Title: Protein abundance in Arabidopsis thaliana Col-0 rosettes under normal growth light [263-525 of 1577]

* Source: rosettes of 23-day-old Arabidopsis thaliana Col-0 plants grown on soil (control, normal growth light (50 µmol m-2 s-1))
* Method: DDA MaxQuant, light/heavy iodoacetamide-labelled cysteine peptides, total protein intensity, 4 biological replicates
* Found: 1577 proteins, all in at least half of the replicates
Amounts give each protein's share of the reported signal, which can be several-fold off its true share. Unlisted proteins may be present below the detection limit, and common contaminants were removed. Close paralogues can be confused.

gene	accession	name	amount (ppm)
YchF1	Q9SA73	Obg-like ATPase 1	360
At5g08300	P68209	Succinate--CoA ligase [ADP-forming] subunit alpha-1, mitochondrial	360
GRF10	P48347	14-3-3-like protein GF14 epsilon	360
TUBB8	P29516	Tubulin beta-8 chain	360
At1g54780	Q9ZVL6	UPF0603 protein At1g54780, chloroplastic	360
GLYK	Q944I4	D-glycerate 3-kinase, chloroplastic	360
VHA-H	Q9LX65	V-type proton ATPase subunit H	360
APXS	Q42592	L-ascorbate peroxidase S, chloroplastic/mitochondrial	360
CAD4	P48523	Cinnamyl alcohol dehydrogenase 4	350
FBA3	Q9ZU52	Fructose-bisphosphate aldolase 3, chloroplastic	350
EMB86	Q9FFC7	Alanine--tRNA ligase, chloroplastic/mitochondrial	350
DEGP2	O82261	Protease Do-like 2, chloroplastic	350
HEMB1	Q9SFH9	Delta-aminolevulinic acid dehydratase 1, chloroplastic	350
ACT8/ACT2	Q96293	Actin-8	350
TIC110	Q8LPR9	Protein TIC110, chloroplastic	340
MBD10	Q9XI36	Methyl-CpG-binding domain-containing protein 10	340
ACO4	Q06588	1-aminocyclopropane-1-carboxylate oxidase 4	340
ATPA	P92549	ATP synthase subunit alpha, mitochondrial	340
TOC75-3	Q9STE8	Protein TOC75-3, chloroplastic	340
RACK1C	Q9LV28	Small ribosomal subunit protein RACK1x	340
At1g67280	Q8W593	Probable lactoylglutathione lyase, chloroplastic	340
PP2AA1	Q38845	Serine/threonine-protein phosphatase 2A 65 kDa regulatory subunit A alpha isoform	330
PORC	O48741	Protochlorophyllide reductase C, chloroplastic	330
EMB1467	Q9FGI6	NADH dehydrogenase [ubiquinone] iron-sulfur protein 1, mitochondrial	330
LAP1	P30184	Leucine aminopeptidase 1	330
DAP	Q93ZN9	LL-diaminopimelate aminotransferase, chloroplastic	330
At1g29880	O23627	Glycine--tRNA ligase, mitochondrial 1	330
CHLD	Q9SJE1	Magnesium-chelatase subunit ChlD, chloroplastic	320
LEA26	O80576	At2g44060	320
PSB33	Q9C9I7	Rieske (2Fe-2S) domain-containing protein	320
HDT2	Q56WH4	Histone deacetylase HDT2	320
TS1	Q9S7B5	Threonine synthase 1, chloroplastic	320
EIF(ISO)4G1	Q93ZT6	Eukaryotic translation initiation factor isoform 4G-1	310
RPS27AC/RPS27AB/RPS27AA/…	P59233	Ubiquitin-ribosomal protein eS31x fusion protein	310
EMB2799	Q8VZB1	NAD(P)-binding Rossmann-fold superfamily protein	310
ISPG	F4K0E8	4-hydroxy-3-methylbut-2-en-1-yl diphosphate synthase (ferredoxin), chloroplastic	310
ZEP	Q9FGC7	Zeaxanthin epoxidase, chloroplastic	300
PKP2	Q9FLW9	Plastidial pyruvate kinase 2	300
OASA1	P47998	Cysteine synthase 1	300
CRT2	Q38858	Calreticulin-2	300
EMB1144	P57720	Chorismate synthase, chloroplastic	300
DIM	Q39085	Delta(24)-sterol reductase	300
DGR2	Q94F20	Protein DUF642 L-GALACTONO-1,4-LACTONE-RESPONSIVE GENE 2	300
RPS26C	Q9LYK9	Small ribosomal subunit protein eS26x	290
PFP-ALPHA1	Q9SYP2	Pyrophosphate--fructose 6-phosphate 1-phosphotransferase subunit alpha 1	290
At1g70730	Q9SGC1	Probable phosphoglucomutase, cytoplasmic 2	290
ENH1	Q9FFJ2	Rubredoxin family protein	290
At5g66530	Q9FJY6	glucose-6-phosphate 1-epimerase	290
PGRL1A	Q8H112	PGR5-like protein 1A, chloroplastic	280
CLPP4	Q94B60	ATP-dependent Clp protease proteolytic subunit 4, chloroplastic	280
rps14	P56804	Small ribosomal subunit protein uS14c	280
FBA5	O65581	Fructose-bisphosphate aldolase 5, cytosolic	280
PIP1-3	Q08733	Aquaporin PIP1-3	280
At1g66430	Q9C524	Probable fructokinase-6, chloroplastic	280
CRD1	Q9M591	Magnesium-protoporphyrin IX monomethyl ester [oxidative] cyclase, chloroplastic	280
At4g22670	Q93YR3	FAM10 family protein At4g22670	280
PDX11	O80448	Pyridoxal 5'-phosphate synthase subunit PDX1.1	280
MSRB2	Q9C5C8	Peptide methionine sulfoxide reductase B2, chloroplastic	280
AKR2A	Q9SAR5	Ankyrin repeat domain-containing protein 2A	270
NTF2A	Q9FZK4	Nuclear transport factor 2A	270
GWD1	Q9SAC6	Alpha-glucan water dikinase 1, chloroplastic	270
At1g09620	F4I116	Leucine--tRNA ligase, cytoplasmic	270
psbA	P83755	Photosystem II protein D1	270
MOD1	Q9SLA8	Enoyl-[acyl-carrier-protein] reductase [NADH], chloroplastic	270
MTHFR1	Q9SE60	Methylenetetrahydrofolate reductase (NADH) 1	270
At1g78830	Q9ZVA2	EP1-like glycoprotein 2	270
APT1	P31166	Adenine phosphoribosyltransferase 1, chloroplastic	260
RPS3AA	Q9CAV0	Small ribosomal subunit protein eS1z	260
FTRC	Q9SJ89	Ferredoxin-thioredoxin reductase catalytic chain, chloroplastic	260
PHS2	Q9SD76	Alpha-glucan phosphorylase 2, cytosolic	260
PBA1	Q8LD27	Proteasome subunit beta type-6	260
PHS1	Q9LIB2	Alpha-glucan phosphorylase 1	260
AAE3	Q9SMT7	Oxalate--CoA ligase	260
NIR1	Q39161	Ferredoxin--nitrite reductase, chloroplastic	260
TRR14	Q9SV91	At4g10300	260
MED24.18	Q940I2	Thioredoxin family protein	260
CHLH	Q9FNB0	Magnesium-chelatase subunit ChlH, chloroplastic	260
PAP6	Q9LW57	Plastid-lipid-associated protein 6, chloroplastic	260
ACO3	Q9SIB9	Aconitate hydratase 3, mitochondrial	260
GLYR1	Q9LSV0	Glyoxylate/succinic semialdehyde reductase 1	260
XYL1	Q9S7Y7	Alpha-xylosidase 1	250
PKP1	Q9LIK0	Plastidial pyruvate kinase 1, chloroplastic	250
ENODL2	Q9T076	Early nodulin-like protein 2	250
ARP1	P17094	Large ribosomal subunit protein uL3z	250
PRXIIE	Q949U7	Peroxiredoxin-2E, chloroplastic	250
CRT1	O04151	Calreticulin-1	250
SOQ1	Q8VZ10	Protein SUPPRESSOR OF QUENCHING 1, chloroplastic	240
CYSC1	Q9S757	Bifunctional L-3-cyanoalanine synthase/cysteine synthase C1, mitochondrial	240
RPL32B	Q9FHG2	Large ribosomal subunit protein eL32y	240
CCT4	Q9LV21	T-complex protein 1 subunit delta	240
At1g78850	Q9ZVA4	EP1-like glycoprotein 3	240
At5g27470	Q39230	Serine--tRNA ligase, cytoplasmic	240
RHM1	Q9SYM5	Trifunctional UDP-glucose 4,6-dehydratase/UDP-4-keto-6-deoxy-D-glucose 3,5-epimerase/UDP-4-keto-L-rhamnose-reductase RHM1	230
NTF2	Q9FME2	Nuclear transport factor 2	230
CAC2	O04983	Biotin carboxylase, chloroplastic	230
At5g08530	Q9FNN5	NADH dehydrogenase [ubiquinone] flavoprotein 1, mitochondrial	230
rpoA	P56762	DNA-directed RNA polymerase subunit alpha	230
TUBB7	P29515	Tubulin beta-7 chain	230
GSH1	P46309	Glutamate--cysteine ligase, chloroplastic	230
FUM1	P93033	Fumarate hydratase 1, mitochondrial	230
FMT	F4J5S1	Clustered mitochondria protein	230
GSTU17	Q9FUS8	Glutathione S-transferase U17	230
PATL1	Q56WK6	Patellin-1	220
VTE3	Q9LY74	2-methyl-6-phytyl-1,4-hydroquinone methyltransferase, chloroplastic	220
MORF2	O22793	Multiple organellar RNA editing factor 2, chloroplastic	220
rps3	P56798	Small ribosomal subunit protein uS3c	220
IMPA2	F4JL11	Importin subunit alpha-2	220
GPX1	P52032	Phospholipid hydroperoxide glutathione peroxidase 1, chloroplastic	220
NTF2B	Q9C7F5	Nuclear transport factor 2B	220
CBR1	Q9ZNT1	NADH--cytochrome b5 reductase 1	220
rpl20	P56794	Large ribosomal subunit protein bL20c	220
TPP2	F4JVN6	Tripeptidyl-peptidase 2	220
PPOX1	P55826	Protoporphyrinogen oxidase 1, chloroplastic	220
LPA3	Q8H0W0	Protein LPA3	220
ASP1	P46643	Aspartate aminotransferase, mitochondrial	220
P5CSA	P54887	Delta-1-pyrroline-5-carboxylate synthase A	220
SAHH2	Q9LK36	Adenosylhomocysteinase 2	210
CSY4	P20115	Citrate synthase 4, mitochondrial	210
accD	P56765	Acetyl-coenzyme A carboxylase carboxyl transferase subunit beta, chloroplastic	210
PP2A4	P48578	Serine/threonine-protein phosphatase PP2A-4 catalytic subunit	210
GDI1	Q96254	Guanosine nucleotide diphosphate dissociation inhibitor 1	210
At5g27670	Q94F49	Probable histone H2A.5	210
ATUSP	Q9M328	AT3g53990	210
PAF1	P34066	Proteasome subunit alpha type-1-A	210
PAB8	Q9FXA2	Polyadenylate-binding protein 8	210
BIP1	Q9LKR3	Heat shock 70 kDa protein BIP1	210
GEP	Q8VZF3	Probable glutamyl endopeptidase, chloroplastic	210
PGI1	Q8H103	Glucose-6-phosphate isomerase 1, chloroplastic	210
ndhK	P56756	NAD(P)H-quinone oxidoreductase subunit K, chloroplastic	210
OSCA3.1	Q9C8G5	Hyperosmolality-gated Ca2+ permeable channel 3.1	210
PNP1	Q8GZQ3	Polyribonucleotide nucleotidyltransferase 1, chloroplastic	210
BGLU23	Q9SR37	Beta-glucosidase 23	210
ACR11	Q9FZ47	ACT domain-containing protein ACR11	210
NADP-ME2	Q9LYG3	NADP-dependent malic enzyme 2	210
RPL8C	Q42064	Large ribosomal subunit protein uL2x	210
TIF3I1	Q38884	Eukaryotic translation initiation factor 3 subunit I	200
APS1	Q9LIK9	ATP sulfurylase 1, chloroplastic	200
ZW9	Q9SLV3	At1g58270/F19C14_8	200
UBC28/UBC11/UBC10/…	Q94F47	Ubiquitin-conjugating enzyme E2 28	200
At1g17220	Q9SHI1	Translation initiation factor IF-2, chloroplastic	200
MPA1	Q8H0S9	Puromycin-sensitive aminopeptidase	200
At3g11710	Q9ZPI1	Lysine--tRNA ligase, cytoplasmic	200
SAM1	P23686	S-adenosylmethionine synthase 1	200
GRF8	P48348	14-3-3-like protein G-BOX factor 14 kappa	200
JAL35	O04309	Jacalin-related lectin 35	200
OST48	Q944K2	Dolichyl-diphosphooligosaccharide--protein glycosyltransferase 48 kDa subunit	200
RPN6	Q9LP45	26S proteasome non-ATPase regulatory subunit 11 homolog	200
AAE7	Q8VZF1	Acetate/butyrate--CoA ligase AAE7, peroxisomal	190
CYS6	Q8H0X6	Cysteine proteinase inhibitor 6	190
MQD19.19	Q9FG81	Aluminum induced protein with YGL and LRDR motifs	190
At1g52360	Q9C827	Coatomer subunit beta'-2	190
NIA2	P11035	Nitrate reductase [NADH] 2	190
RPL1	Q9LY66	Large ribosomal subunit protein uL1c	190
ALS	P17597	Acetolactate synthase, chloroplastic	190
KPNB1	Q9FJD4	Importin subunit beta-1	190
CLPP6	Q9SAA2	ATP-dependent Clp protease proteolytic subunit 6, chloroplastic	190
SS1	Q9FNF2	Starch synthase 1, chloroplastic/amyloplastic	190
PDIL2-1	O22263	Protein disulfide-isomerase like 2-1	180
SDR1	Q9M2E2	(+)-neomenthol dehydrogenase	180
RPS13	P42732	Small ribosomal subunit protein uS13c	180
PDH2	Q38799	Pyruvate dehydrogenase E1 component subunit beta-1, mitochondrial	180
ISPH	Q94B35	4-hydroxy-3-methylbut-2-enyl diphosphate reductase, chloroplastic	180
At2g34460	Q8H124	Uncharacterized protein At2g34460, chloroplastic	180
ALDH2B4	Q9SU63	Aldehyde dehydrogenase family 2 member B4, mitochondrial	180
At2g21390	Q9SJT9	Coatomer subunit alpha-2	180
At3g63540	P82658	Thylakoid lumenal 19 kDa protein, chloroplastic	180
ECA4	Q9XES1	Calcium-transporting ATPase 4, endoplasmic reticulum-type	180
APK1	Q43295	Adenylyl-sulfate kinase 1, chloroplastic	180
At5g16400	Q9XFH9	Thioredoxin F2, chloroplastic	180
ABCG36	Q9XIE2	ABC transporter G family member 36	180
GLX2-2	O24496	Hydroxyacylglutathione hydrolase cytoplasmic	180
CYFBP	Q9MA79	Fructose-1,6-bisphosphatase, cytosolic	180
CCT2	Q940P8	T-complex protein 1 subunit beta	180
At1g74260	Q9M8D3	Probable phosphoribosylformylglycinamidine synthase, chloroplastic/mitochondrial	170
PRS4	Q680A5	Ribose-phosphate pyrophosphokinase 4	170
ASP2	P46645	Aspartate aminotransferase, cytoplasmic isozyme 1	170
At2g27680	Q9ZUX0	At2g27680/F15K20.22	170
At4g39970	Q680K2	Haloacid dehalogenase-like hydrolase domain-containing protein At4g39970	170
ATSEC23F	F4JUM1	Protein transport protein SEC23	170
RPS7C	Q8LD03	Small ribosomal subunit protein eS7x	170
ACO2	Q94A28	Aconitate hydratase 2, mitochondrial	170
CLPR2	Q9XJ36	ATP-dependent Clp protease proteolytic subunit-related protein 2, chloroplastic	170
RPS17C/RPS17B/RPS17D/…	Q9SQZ1	Small ribosomal subunit protein eS17x	170
APX3	Q42564	L-ascorbate peroxidase 3	170
ATHA2-1	Q9SFB1	F17A17.37 protein	170
SEC31B	Q8L611	Protein transport protein SEC31 homolog B	170
CSP1	O65639	Cold shock protein 1	160
CCT8	Q94K05	T-complex protein 1 subunit theta	160
FIB1	Q9FEF8	rRNA 2'-O-methyltransferase fibrillarin 1	160
PAB4	O22173	Polyadenylate-binding protein 4	160
At1g18070	Q9LMS7	T10F20.8 protein	160
BCAT3	Q9M401	Branched-chain-amino-acid aminotransferase 3, chloroplastic	160
MLP28	Q9SSK9	MLP-like protein 28	160
ENODL17	Q39131	Early nodulin-like protein 17	160
CHLM	Q9SW18	Magnesium protoporphyrin IX methyltransferase, chloroplastic	160
MPT3	Q9FMU6	Mitochondrial phosphate carrier protein 3, mitochondrial	160
SOT16	Q9C9D0	Cytosolic sulfotransferase 16	160
SR34A	A2RVS6	Serine/arginine-rich splicing factor SR34A	160
KAB1	O23016	Probable voltage-gated potassium channel subunit beta	160
PRXQ	Q9LU86	Peroxiredoxin Q, chloroplastic	160
DIT1	Q9LXV3	Dicarboxylate transporter 1, chloroplastic	160
DPE2	Q8RXD9	4-alpha-glucanotransferase DPE2	160
GRXC2	Q9FNE2	Glutaredoxin-C2	160
MAB16.20	F4K2Y3	Alpha/beta-Hydrolases superfamily protein	160
AHB2	O24521	Anaerobic nitrite reductase AHB2	160
IPMS1	Q9LPR4	2-isopropylmalate synthase 1, chloroplastic	160
GGP1	Q9M0A7	Gamma-glutamyl peptidase 1	160
AIG2B	Q9MBH2	Protein AIG2 B	150
ATP4	Q04613	ATP synthase protein MI25	150
PAG1	O23715	Proteasome subunit alpha type-3	150
METK4	Q9LUT2	S-adenosylmethionine synthase 4	150
GLO2	Q9LRS0	Glycolate oxidase 2	150
HEMA1	P42804	Glutamyl-tRNA reductase 1, chloroplastic	150
PAP26	Q949Y3	Bifunctional purple acid phosphatase 26	150
RD21A	P43297	Cysteine proteinase RD21A	150
F27K7.11	Q9FVP6	3-phosphoshikimate 1-carboxyvinyltransferase	150
WIN1	Q9M8M7	Acetylornithine aminotransferase, chloroplastic/mitochondrial	150
GRF5	P42645	14-3-3-like protein GF14 upsilon	150
CCT7	Q9SF16	T-complex protein 1 subunit eta	150
CCOAOMT1	O49499	Caffeoyl-CoA O-methyltransferase 1	150
PAA1	O81146	Proteasome subunit alpha type-6-A	150
SPDSYN1	Q9ZUB3	Spermidine synthase 1	150
NTRC	O22229	NADPH-dependent thioredoxin reductase 3	150
At4g31480	Q9SV21	Coatomer subunit beta-1	150
DHAR1	Q9FWR4	Glutathione S-transferase DHAR1, mitochondrial	150
FLU	Q940U6	Protein FLUORESCENT IN BLUE LIGHT, chloroplastic	150
SAM2	P17562	S-adenosylmethionine synthase 2	150
CEQORH	Q9SV68	Chloroplast envelope quinone oxidoreductase homolog	150
RPL10AC	P59231	Large ribosomal subunit protein uL1x	150
ANN1	Q9SYT0	Annexin D1	150
UPP	Q9M336	Uracil phosphoribosyltransferase, chloroplastic	150
BSD2	Q9SN73	Protein BUNDLE SHEATH DEFECTIVE 2, chloroplastic	150
SOT18	Q9C9C9	Cytosolic sulfotransferase 18	150
At5g51010	Q9FI47	Rubredoxin-like superfamily protein	150
RPN1A	Q9SIV2	26S proteasome non-ATPase regulatory subunit 2 homolog A	150
BLP2	Q8GRT9	Putative acetyl-CoA carboxylase biotin-containing subunit	150
PATL4	Q94C59	Patellin-4	140
TOC159	O81283	Translocase of chloroplast 159, chloroplastic	140
TRN1	Q8H0U4	Transportin-1	140
CAD7	Q02971	Cinnamyl alcohol dehydrogenase 7	140
ATJ3	Q94AW8	Chaperone protein dnaJ 3	140
ACT7	P53492	Actin-7	140
OVA2	Q8RXK8	Isoleucine--tRNA ligase, chloroplastic/mitochondrial	140
RPS10B	Q9FFS8	Small ribosomal subunit protein eS10y	140
VHA-d2	Q9LHA4	V-type proton ATPase subunit d2	140
MAP65-1	Q9FLP0	65-kDa microtubule-associated protein 1	140
At3g26450	Q9LIN0	Major latex protein, putative	140
HCF136	O82660	Photosystem II stability/assembly factor HCF136, chloroplastic	140
psbB	P56777	Photosystem II CP47 reaction center protein	140
NOP56	Q9SGT7	Nucleolar protein 56	140
RIBA1	P47924	Bifunctional riboflavin biosynthesis protein RIBA 1, chloroplastic	140
CCT5	O04450	T-complex protein 1 subunit epsilon	140
PP2AA2	Q38950	Serine/threonine-protein phosphatase 2A 65 kDa regulatory subunit A beta isoform	140
RANBP1B	Q8RWG8	Ran-binding protein 1 homolog b	140
At2g19940	Q93Z70	Probable N-acetyl-gamma-glutamyl-phosphate reductase, chloroplastic	140
PDH-E1 ALPHA	O24457	Pyruvate dehydrogenase E1 component subunit alpha-3, chloroplastic	140
SMT2	Q39227	24-methylenesterol C-methyltransferase 2	140
BAM3	O23553	Beta-amylase 3, chloroplastic	130
At1g14810	Q8VYI4	aspartate-semialdehyde dehydrogenase	130
RPL6A	Q9FZ76	Large ribosomal subunit protein eL6z	130
PURA	Q96529	Adenylosuccinate synthetase, chloroplastic	130
At3g55410	F4IWV2	2-oxoglutarate dehydrogenase, mitochondrial	130
At1g01080	F4HQH8	RNA-binding (RRM/RBD/RNP motifs) family protein	130